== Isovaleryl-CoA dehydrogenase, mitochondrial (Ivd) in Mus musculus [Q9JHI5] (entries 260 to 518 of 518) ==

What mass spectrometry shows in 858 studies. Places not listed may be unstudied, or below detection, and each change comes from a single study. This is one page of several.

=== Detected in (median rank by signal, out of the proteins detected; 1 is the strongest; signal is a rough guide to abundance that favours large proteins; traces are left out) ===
osteoclasts; rank 1300 of 3400 (1 study)
MutuDC cells; rank 1800 of 6400 (1 study)
saliva; rank 1200 of 2700 (1 study)
blood basophils; rank 1400 of 3700 (1 study)
forearm bone; rank 1800 of 6400 (1 study)
cultured microglia; rank 1900 of 7000 (1 study)
hippocampal graft (Homo sapiens with Mus musculus); rank 2000 of 7600 (1 study)
RIL-175 cells; rank 990 of 1900 (1 study)
retina; rank 1300 of 3100 (15 studies, middle half 1200 to 1700)
IMG microglial cells; rank 2000 of 7700 (2 studies, 1600 to 2500)
bone marrow inflammatory monocytes; rank 1900 of 6700 (1 study)
neural progenitor cells; rank 1500 of 4000 (2 studies, 390 to 2600)
head; rank 1800 of 5800 (1 study)
bone marrow-derived macrophages (Mus musculus with Mycobacterium avium); rank 1100 of 2100 (1 study)
splenic CD4+ T cells; rank 980 of 1700 (1 study)
lung neutrophils; rank 1500 of 4000 (2 studies, 670 to 2300)
monocytic MDSCs; rank 1000 of 1900 (1 study)
medial prefrontal cortex; rank 1200 of 2400 (1 study)
lung tumor-derived cells; rank 1000 of 1800 (1 study)
γδT17 cells; rank 1900 of 6100 (1 study)
mammary xenograft tumor (Homo sapiens with Mus musculus); rank 2200 of 8100 (1 study)
liver endothelial cells; rank 1600 of 4100 (1 study)
nucleus pulposus; rank 1600 of 4300 (1 study)
pancreatic cancer cells; rank 2100 of 7100 (1 study)
embryonic fibroblasts; rank 2000 of 6400 (23 studies, middle half 1400 to 2200)
natural killer cells; rank 1700 of 4600 (2 studies, 950 to 2500)
NCU10K cells; rank 1500 of 3600 (1 study)
neuroblastoma tumor; rank 2300 of 8200 (2 studies, 1900 to 2700)
leukemia stem cells; rank 2000 of 6100 (2 studies, 1300 to 2700)
cortical projection neurons; rank 990 of 1400 (1 study)
dentate gyrus; rank 1600 of 3800 (2 studies, 1000 to 2200)
colonic mucus; rank 1000 of 1500 (1 study)
liver-recruited macrophages; rank 1800 of 4600 (1 study)
aortic root; rank 1300 of 2400 (1 study)
CD8+ T cells; rank 2200 of 6700 (12 studies, middle half 1500 to 2400)
motor cortex; rank 1200 of 2100 (1 study)
calvarial osteoblasts; rank 1900 of 4800 (1 study)
retinal progenitor cells; rank 1900 of 4700 (1 study)
urine; rank 1300 of 2000 (1 study)
forepaw; rank 1800 of 3500 (1 study)
Th17 cells; rank 2400 of 6000 (1 study)
Hoxb8 progenitor cells; rank 2200 of 4800 (1 study)
skin; rank 1700 of 2700 (3 studies, 1100 to 1700)
RAW264.7 cells (Mus musculus with Streptococcus suis); rank 1700 of 2800 (1 study)
Hoxb8-derived neutrophils; rank 2100 of 3900 (1 study)
bone marrow neutrophils; rank 2100 of 4000 (3 studies, 1600 to 2300)
Th2 cells; rank 2800 of 7200 (2 studies)
Hepa 1-6 cells; rank 2600 of 6100 (2 studies, 2000 to 3200)
granulosa cells; rank 1900 of 3200 (1 study)
activated CD4+ T cells; rank 2200 of 4400 (1 study)
MH22a cells; rank 2700 of 6300 (1 study)
embryonic stem cells; rank 2700 of 6100 (11 studies, middle half 2300 to 3300)
spermatogonia; rank 2700 of 5900 (2 studies, 2200 to 3200)
pericytes; rank 2500 of 5000 (1 study)
cytotoxic T cells; rank 2900 of 6600 (5 studies, 2400 to 3000)
induced regulatory T cells; rank 2200 of 3800 (1 study)
lens; rank 2100 of 3100 (2 studies, 2000 to 2100)
alveolar macrophages; rank 2400 of 4000 (1 study)
pluripotent stem cells; rank 3300 of 7000 (1 study)
E0771 cells; rank 3000 of 6000 (1 study)
spermatocytes; rank 3300 of 7000 (1 study)
blood myeloid cells; rank 3300 of 6000 (1 study)
T-cell blasts; rank 2700 of 4100 (1 study)
round spermatids; rank 3300 of 6100 (2 studies, 2700 to 4000)
iKras PDAC cells; rank 3500 of 5100 (1 study)
CGR8 cells; rank 3900 of 6000 (1 study)

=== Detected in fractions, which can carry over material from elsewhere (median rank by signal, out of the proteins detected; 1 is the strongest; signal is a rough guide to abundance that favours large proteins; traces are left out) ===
kidney, mitochondria; rank 31 of 1100 (2 studies, 24 to 38)
heart left ventricle, soluble fraction; rank 91 of 3800 (1 study)
kidney tubular epithelial cells, mitochondria; rank 63 of 1400 (1 study)
liver, mitochondria; rank 82 of 1600 (9 studies, middle half 67 to 100)
brown adipocytes, mitochondria; rank 120 of 3200 (1 study)
liver, cytoplasm; rank 180 of 6600 (1 study)
liver, extracellular vesicles; rank 100 of 1400 (1 study)
skeletal muscle, cytosol; rank 130 of 1500 (1 study)
heart, mitochondria; rank 110 of 990 (14 studies, middle half 82 to 150)
brown adipose tissue, mitochondria; rank 120 of 1100 (7 studies, 71 to 180)
skeletal muscle, mitochondria; rank 100 of 680 (2 studies, 90 to 110)
mesothelial cells, membranes; rank 320 of 6000 (1 study)
small intestinal epithelial cells, membranes; rank 340 of 6400 (1 study)
heart, membranes; rank 260 of 3800 (2 studies, 230 to 300)
bone marrow, membranes; rank 440 of 8500 (1 study)
kidney, nuclear extract; rank 430 of 7200 (1 study)
brain, mitochondria; rank 260 of 2400 (3 studies, 260 to 320)
skeletal muscle, soluble fraction; rank 310 of 3100 (1 study)
gastrocnemius muscle, soluble fraction; rank 380 of 4300 (1 study)
primary hepatocytes, culture medium; rank 320 of 2900 (1 study)
striatum, synaptic mitochondria; rank 200 of 1000 (1 study)
primary hepatocytes, insoluble fraction; rank 310 of 2200 (1 study)
liver, membranes; rank 390 of 3500 (1 study)
hepatic stellate cells, membranes; rank 410 of 3900 (1 study)
kidney, extracted fraction; rank 330 of 2300 (1 study)
hippocampus, synaptosomes; rank 530 of 4800 (5 studies, 240 to 860)
liver, nuclear extract; rank 690 of 6500 (1 study)
hippocampus, P2 membrane fraction; rank 460 of 2900 (1 study)
cerebral cortex, synaptoneurosomes; rank 650 of 5500 (2 studies, 480 to 830)
cerebral cortex, synaptosomes; rank 770 of 6400 (2 studies, 500 to 1000)
brain microvessels, microvascular fragments; rank 980 of 9100 (1 study)
hippocampus, FACS-sorted mossy fiber synaptosomes; rank 510 of 2400 (1 study)
synaptosomes; rank 510 of 2300 (2 studies, 380 to 630)
striatum, synaptosomes; rank 980 of 7800 (1 study)
splenic dendritic cells, intracellular compartment; rank 430 of 1500 (1 study)
lung, soluble fraction; rank 510 of 1900 (1 study)
gonadal white adipocytes, culture medium; rank 970 of 6900 (1 study)
brain, synaptoneurosomes; rank 780 of 4300 (1 study)
heart, decellularized extracellular matrix; rank 620 of 2600 (1 study)
brain, synaptic vesicles; rank 680 of 3100 (1 study)
liver, nucleus; rank 660 of 2800 (1 study)
inferior colliculus, synaptosome-enriched P2 fraction; rank 860 of 4700 (1 study)
embryonic fibroblasts, membranes; rank 840 of 3700 (1 study)
cortical neuron soma, soma; rank 1000 of 5800 (1 study)
frontal cortex, synaptosomes; rank 780 of 3000 (1 study)
liver, extracellular matrix; rank 760 of 2800 (1 study)
pancreas, soluble fraction; rank 910 of 4000 (1 study)
striatum synaptosomes, synaptosomes; rank 730 of 2500 (1 study)
lung, nuclear extract; rank 1300 of 7400 (1 study)
liver, post-nuclear supernatant; rank 980 of 3800 (1 study)
C2C12 cells, cytoplasm; rank 1400 of 6900 (1 study)
retina, membranes; rank 1100 of 4200 (1 study)
hippocampus, cytosol; rank 1600 of 7800 (1 study)
cortical neuron neurites, neurites; rank 1300 of 4500 (1 study)
small intestinal epithelial cells, cytosol; rank 1300 of 4900 (1 study)
cerebral cortex, cytosol; rank 2300 of 8200 (1 study)

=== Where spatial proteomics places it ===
mitochondrion; cortical neurons, primary neurons, kidney, liver, tibialis anterior muscle, E14TG2a cells, RAW264.7 cells

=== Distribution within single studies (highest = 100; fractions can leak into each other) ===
kidney mitochondria 100, heart mitochondria 64, liver mitochondria 61, brown adipose tissue mitochondria 30
mesangial cells 100, podocytes 38, glomerular endothelial cells 25
kidney 100, liver 54, brain 26
kidney 100, lung 33, spleen 6, thymus 3
BV-2 cells 100, microglia 61, cultured microglia 20
kidney 100, liver 58, brain 19
heart 100, kidney 38, subcutaneous white adipose tissue 28, gonadal adipose tissue 24, down to small intestine 1
dorsal spinal cord 100, sciatic nerve 67, dorsal root ganglion 43, paw skin 25
septum 100, tectum 76, cerebellum 71, striatum 68, down to frontal cortex 48
fractions of 4T1 cells: motile vesicles 100, blebbisomes 19, 2800 g pellet 14, large extracellular vesicles 3, down to small extracellular vesicles 1

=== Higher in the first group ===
trametinib plus nintedanib (7 days) vs untreated [secreted proteins in concentrated culture supernatant of mouse 9091 pancreatic cancer cells]: quantified only in 9091 day 7 (n=3)
4 weeks vs 1 week of age [brain of C57BL/6J mice]: 1.9× (n=9)
Zbed6 knockout vs wild type [C2C12 mouse myoblast cells]: 1.5×
CYLD-deficient vs wild-type, day 3 of reprogramming [mouse embryonic fibroblasts and early iPSC colonies during reprogramming with Yamanaka factors]: 2.3× (n=3)
CYLD-deficient vs wild-type, day 4 of reprogramming [mouse embryonic fibroblasts and early iPSC colonies during reprogramming with Yamanaka factors]: 1.9× (n=3)
Lonp1 siRNA knockdown (48 h) vs non-targeting siRNA [immortalized mouse embryonic fibroblasts]: 1.7× (n=3)
3xTg-AD vs non-transgenic, both vehicle-treated, at circadian time CT14 [hippocampal tissue of adult mice]: 2.3× (n=4)
hypoxia (10% O2) 48 h vs normoxia [mouse HL-1 cardiomyocyte cells]: 5.9× (n=3)
4 weeks vs 1 week of age [kidney of C57BL/6J mice]: 4.5× (n=10)
4 weeks vs 1 week of age [liver of C57BL/6J mice]: 2.1× (n=10)
p62 T352A knock-in vs p62 wild type, both with hepatocyte Atg7 knockout [cytoplasmic fraction of livers from 3-month-old C57BL/6 mice]: 1.9×
cisplatin-treated alveolar lesions vs vehicle-treated central lesions [microdissected small cell lung cancer tumor areas from formalin-fixed lungs of RPF genetically engineered mice]: 2.7× (n=3)
Ndufs4 knockout vs non-targeting control [allograft tumors of mouse melanoma cells grown in C57BL/6 mice]: 1.8× (n=4)
postnatal day 15 vs day 10 [oocytes isolated from mouse ovaries]: 4.6× (n=6)
24 h 2D culture of primary hepatocytes vs whole liver [primary hepatocytes isolated from liver of adult male C57BL/6NTac mice and 2D-cultured vs liver of adult male C57BL/6NTac mice]: 2.3× (n=8)
old vs young [back skin of mice]: 1.3× (n=4)
4 weeks vs 1 week of age [spleen of C57BL/6J mice]: 2.1× (n=10)
cold (5 °C) vs thermoneutral (30 °C), 3 weeks [subcutaneous white adipose tissue of male C57BL/6J mice]: 1.6× (n=5)
NHWD870 (4 mg/kg, 3 weeks) vs untreated [testis of six-week-old male C57 mice]: 1.4× (n=3)

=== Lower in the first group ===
Lactobacillus reuteri lysate vs untreated, day 8 of differentiation [3T3-L1 adipocytes differentiated in culture]: 3.1× (n=4)
LPS + IL-4 stimulation vs naive [primary B cells from mouse lymph nodes, activated in culture]: 2× (n=3)
activated vs naive [primary B cells from mouse lymph nodes]: 3× (n=3)
LPS and IL-4 (24 h) vs naive [CD19+ B cells sorted from lymph nodes of adult C57BL/6 mice]: 2× (n=3)
anti-CD40 + IL-4 (40 h) vs naive [B cells purified from lymph nodes of adult C57BL/6 mice]: 3.3× (n=3)
anti-IgM (40 h) vs naive [B cells purified from lymph nodes of adult C57BL/6 mice]: 2.6× (n=3)
anti-IgM + anti-CD40 (40 h) vs naive [B cells purified from lymph nodes of adult C57BL/6 mice]: 3.4× (n=3)
anti-IgM + anti-CD40 + IL-4 (40 h) vs naive [B cells purified from lymph nodes of adult C57BL/6 mice]: 4.5× (n=3)
anti-IgM + IL-4 (40 h) vs naive [B cells purified from lymph nodes of adult C57BL/6 mice]: 4.7× (n=3)
blastocyst vs full-grown oocyte [blastocysts from C57BL/6J female x PWK/PhJ male mice, cultured in vitro from 8-cell embryos vs full-grown oocytes of C57BL/6J female mice]: 1.6× (n=2)
Spg11 knockout vs wild type, both after LPS priming and intracellular LPS [20,000×g organelle pellet of bone marrow-derived macrophages from mice]: 3.4× (n=4)
leukemia with heterozygous mutant IL7R vs control pro/pre-B cells [sorted CD45-intermediate B220-intermediate IgM-negative pro- and pre-B cell precursors from bone marrow of mice]: 1.6× (n=3)
leukemia with homozygous mutant IL7R vs control pro/pre-B cells [sorted CD45-intermediate B220-intermediate IgM-negative pro- and pre-B cell precursors from bone marrow of mice]: 1.8× (n=3)
cold (6 °C) for 7 days vs thermoneutrality (30 °C) [crude mitochondrial fraction from brown adipose tissue of adult mice]: 1.9× (n=3)
germline Ucp1 knockout vs wild type [brown adipose tissue of adult mice]: 1.5× (n=8)
high-fat diet vs normal chow diet [interscapular brown adipose tissue of mice]: 1.4× (n=4)
FOXK1 overexpression vs empty vector, both activated with CD3/CD28 for 24 h [primary CD4+ T cells from mice transduced with a Foxk1 vector vs primary CD4+ T cells from mice transduced with an empty vector]: 1.9× (n=4)
FOXK1 overexpression vs empty vector, both activated with CD3/CD28 for 48 h [primary CD4+ T cells from mice transduced with a Foxk1 vector vs primary CD4+ T cells from mice transduced with an empty vector]: 1.6× (n=4)
CD3/CD28 activation for 48 h vs non-stimulated, empty vector [primary CD4+ T cells from mice transduced with an empty vector]: 1.7× (n=4)
CD3/CD28 stimulation for 48 h vs not stimulated, Foxk1 knockout [CD8+ T cells from wild-type mice]: 2.6× (n=4)
epithelial Dhps deletion vs floxed control, both infected with Citrobacter rodentium [isolated colonic epithelial cells of mice]: 2× (n=3)
wild-type C. rodentium-attached cells (6 dpi) vs uninfected [EpCAM+ colonic epithelial cells sorted from distal colon of C57BL/6 mice]: 2× (n=3)
CRM12 C. rodentium-attached cells (6 dpi) vs uninfected [EpCAM+ colonic epithelial cells sorted from distal colon of C57BL/6 mice]: 1.6× (n=3)
Usp30 knockout vs wild type, IL-2 maintained [in vitro activated cytotoxic T lymphocytes from mouse, maintained in IL-2]: 2.7× (n=4)
Usp30 knockout vs wild type, both restimulated with anti-CD3 for 4.5 h [in vitro activated cytotoxic T lymphocytes from mouse, maintained in IL-2]: 2.7× (n=4)
Usp30 knockout vs wild type, both restimulated with anti-CD3 for 4.5 h plus cycloheximide [in vitro activated cytotoxic T lymphocytes from mouse, maintained in IL-2]: 3.6× (n=4)
48 h of epiblast-like cell induction vs untreated [mouse embryonic stem cells (E14TG2a) differentiated towards epiblast-like cells]: 1.7× (n=4)
serum/LIF steady state vs 2iL ground state [mouse E14Tg2a embryonic stem cells]: 2.2× (n=3)
epiblast-like stem cells (72 h) vs 2iL ground state [mouse E14Tg2a embryonic stem cells]: 1.5× (n=3)
2iL to serum/LIF for 3 days vs 2iL [mouse E14Tg2a embryonic stem cells]: 2× (n=3)
2iL to serum/LIF for 7 days vs 2iL [mouse E14Tg2a embryonic stem cells]: 2.5× (n=3)
8 weeks high-fat diet vs 8 weeks regular chow [epididymal visceral white adipose tissue of mice]: 20× (n=5)
4 weeks high-fat diet then 4 weeks chow vs 8 weeks regular chow [epididymal visceral white adipose tissue of mice]: 26× (n=5)
COX10 knockout vs wild type [gastrocnemius muscle of adult male mice]: 1.8× (n=3)
48 h vs 0 h [mouse embryonic stem cell-derived gastruloids]: 1.7× (n=3)
intermittent time-restricted feeding vs ad libitum feeding, in wild type [mitochondria isolated from hearts of mice]: 1.5× (n=4)
Bud23 knockout (Mck-Cre) vs Cre-negative littermate control [hearts of 26-day-old Bud23 fl/fl mice]: 1.5× (n=3)
Ssbp1 knockout vs control [ultrapure mitochondria isolated from hearts of 17-week-old mice]: 2.7× (n=5)
heterozygous Chchd10 mutant knock-in vs wild type [heart tissue of mice]: 2.2× (n=4)
cardiac-specific Cox10 knockout vs wild type [heart of young mice]: 2.2× (n=5)
Polrmt knockout vs control [Percoll-purified mitochondria from hearts of mice]: 1.7× (n=9)
Tfam knockout vs control [Percoll-purified mitochondria from hearts of mice]: 2.5× (n=2)
Mterf4 knockout vs control [Percoll-purified mitochondria from hearts of mice]: 3.5× (n=4)
Lrpprc knockout vs control [Percoll-purified mitochondria from hearts of mice]: 4× (n=3); this study has 2 more such comparisons
Barth syndrome model vs wild type, both given solvent [heart tissue of mice]: 2.7× (n=3)
Rbm20-R636Q homozygous (DCM) vs wild type, both given PBS [hearts of mice]: 1.5× (n=4)
Rbm20 P635L knock-in vs wild type [NP-40 soluble fraction of left ventricles of 14-17 week old mice]: 1.7× (n=6)
Rbm20 R636Q knock-in vs wild type [NP-40 soluble fraction of left ventricles of 14-17 week old mice]: 2× (n=6)
CMTR1 conditional knockout (Emx1-Cre) vs wild type [hippocampus of 10-week-old male mice]: 1.8× (n=4)
Pam3CSK4 (100 ng/mL, 6 h) vs untreated [immortalized bone-marrow-derived macrophages from mice]: 4.8× (n=3)
Pam3CSK4 priming then transfected lipid IVa vs untreated [immortalized bone-marrow-derived macrophages from mice]: 1.8× (n=3)
wild-type Citrobacter rodentium infection vs uninfected [intestinal epithelial cells isolated from the colon of mice]: 1.5× (n=2)
unilateral ureteral obstruction vs sham operation [kidney of adult mice]: 8.4× (n=5)
high-fat diet, L-NAME and chronic hypoxia vs standard chow diet [left ventricle of adult mice]: 1.6× (n=5)
postnatal day 1 vs embryonic day 15.5, wild type [whole lenses of postnatal day 1 C57BL/6J mice vs whole lenses of embryonic day 15.5 C57BL/6J mice]: 1.4× (n=3)
DEN-induced tumor vs nontumor tissue of DEN-treated mice [mitochondria isolated from liver of adult C3H/HeJ mice]: 1.8× (n=9)
Apc/Smad4 intestinal cancer cachexia vs wild-type littermates, females [liver of C57BL/6N-background mice]: 1.4× (n=2)
Apc/Smad4 intestinal cancer cachexia vs wild-type littermates, males [liver of C57BL/6N-background mice]: 1.6× (n=2)
SEKI melanoma xenograft cachexia vs tumour-free controls, females [liver of BALB/c nude mice]: 1.4× (n=2)
CCl4 vs olive oil control [liver of male C57BL/6 mice]: 1.5× (n=3)
advanced NASH (fibrotic) vs normal [liver of mice]: 2.2× (n=8)
polypharmacy vs untreated control [liver of aged male C57BL/6J mice]: 1.6× (n=8)
hepatocyte-specific Atg7 knockout vs control [cytoplasmic fraction of livers from 3-month-old C57BL/6 mice]: 1.6×
bleomycin (21 days) vs PBS, in wild type [lung of adult C57BL/6J mice]: 1.3× (n=3)
low arginine vs normal arginine medium, both with DMSO [mouse MBEC4 brain microvascular endothelial cells]: 1.6× (n=3)
low arginine vs normal arginine medium, both with GCN2iB [mouse MBEC4 brain microvascular endothelial cells]: 1.5× (n=3)
4F mini-oocytes (day 21) vs in vivo fully grown oocytes [oocyte-like cells (mini-oocytes) induced in culture from mouse embryonic stem cells vs fully grown oocytes collected from ovaries of mice]: 1.7× (n=3)
8F mini-oocytes (day 21) vs in vivo fully grown oocytes [oocyte-like cells (mini-oocytes) induced in culture from mouse embryonic stem cells vs fully grown oocytes collected from ovaries of mice]: 1.7× (n=3)
24 h activation with anti-CD3/CD28 vs resting, young mice [naive CD4+ T cells purified from spleens of mice]: 2× (n=3)
P0 vs E17 [neocortex lysate of CD-1 mice]: 1.6× (n=3)
postnatal day 21 vs day 15 [oocytes isolated from mouse ovaries]: 1.9× (n=6)
Pkp2 conditional knockout vs control [right ventricle of mice]: 1.8× (n=5)
high-fat diet, L-NAME and chronic hypoxia vs standard chow diet [right ventricle of adult mice]: 1.7× (n=4)
activated (CD11a-positive) vs control (CD11a-negative) CD4+ T cells, in wild-type mice [flow-sorted splenic CD4+ T cells from Plasmodium chabaudi-infected mice at day 6 of infection]: 2.7× (n=3)
activated (CD11a-positive) vs control (CD11a-negative) CD4+ T cells, in P2rx7 knockout mice [flow-sorted splenic CD4+ T cells from Plasmodium chabaudi-infected mice at day 6 of infection]: 3.6× (n=3)
smooth muscle-specific LRP1 knockout vs wild type [superior mesenteric artery of 14-week-old mice]: 1.7× (n=4)
high-fat diet vs control diet [visceral white adipose tissue of adult male C57BL/6 mice]: 2.6× (n=6)
high-fat diet in low responders vs control diet [visceral white adipose tissue of adult male C57BL/6 mice]: 1.9× (n=6)

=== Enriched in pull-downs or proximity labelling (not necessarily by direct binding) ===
Twinkle-APEX2 vs empty vector [APEX2 proximity-labelling streptavidin pull-downs from mouse C2C12 myoblasts]: quantified only in Twinkle-APEX2 (n=3)
Twinkle-K320E-APEX2 vs empty vector [APEX2 proximity-labelling streptavidin pull-downs from mouse C2C12 myoblasts]: quantified only in K320E-APEX2 (n=3)
BIN1 isoform 1-TurboID vs cytosolic TurboID proximity labeling [streptavidin pull-downs of TurboID-biotinylated proteins from mouse N2a neuroblastoma cells stably expressing TurboID, labelled with 50 µM biotin for 30 min]: 2× (n=3)
SSBP1 antibody vs PABPC1 antibody [antibody-guided proximity-labeling pull-downs from mouse RAW264.7 macrophage cells]: 3.2× (n=3)

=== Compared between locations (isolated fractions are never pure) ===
MoVes vs small EVs [extracellular vesicles from mouse 4T1 breast cancer cells]: 350× higher (n=3)
MoVes vs large EVs [extracellular vesicles from mouse 4T1 breast cancer cells]: 28× higher (n=3)
isolated brain endothelial cells vs full brain tissue [Mus musculus]: 1.7× higher (n=4)
cTECs vs mTECs [Mus musculus]: 1.5× higher (n=3)
dorsal spinal cord vs dorsal root ganglia [Mus musculus]: 2.3× higher (n=6)
heart vs brown adipose tissue [Mus musculus mitochondria]: 2.2× higher (n=5)
heart vs skeletal muscle mitochondria, fed [Mus musculus mitochondria]: 1.9× higher (n=5)
kidney vs brain [Mus musculus]: 3.8× higher (n=2)
kidney vs brain [Mus musculus]: 5.2× higher (n=2)
kidney vs liver, ZT4 [Mus musculus nuclear extract]: 1.7× higher (n=3)
kidney vs liver, ZT7 [Mus musculus nuclear extract]: 3.7× higher (n=3)
kidney vs liver, ZT10 [Mus musculus nuclear extract]: 1.6× higher (n=3)
abscess vs cortex, 4 days post infection [Mus musculus]: 6.4× lower (n=3)
liver vs kidney [Mus musculus]: 1.4× lower (n=4)
liver vs brain [Mus musculus]: 2.1× higher (n=2)
liver vs brain [Mus musculus]: 3× higher (n=2)
lung vs kidney [Mus musculus]: 3.5× lower (n=3)
lung vs liver, ZT10 [Mus musculus nuclear extract]: 4.3× lower (n=3)
mesangial cells vs endothelial cells [Mus musculus]: 3.8× higher (n=5)
nucleus vs whole cell input [mouse neural stem cells]: 1.5× lower (n=4)
pDC vs cDC1 [Mus musculus]: 1.5× higher (n=4)
podocytes vs endothelial cells [Mus musculus]: 1.5× higher (n=5)
right atrium vs right ventricle [heart tissue of mice]: 1.7× lower (n=3)
CD8+ vs CD4+ T-cell blast lysate [Mus musculus T-cell blasts]: 5× higher (n=3)
thymus vs spleen [Mus musculus]: 2.5× lower (n=3)